## Rattus norvegicus Ntng1 Netrin G1

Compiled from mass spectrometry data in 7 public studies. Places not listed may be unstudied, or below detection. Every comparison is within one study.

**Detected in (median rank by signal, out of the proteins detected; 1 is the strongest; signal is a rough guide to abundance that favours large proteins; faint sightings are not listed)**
cerebrospinal fluid — #640 of 990 (1 study)
spinal cord — #3800 of 7100 (1 study)
frontal cortex — #3400 of 5800 (2 studies, 3000 to 3900)
hippocampus — #4400 of 8000 (3 studies, 3500 to 4500)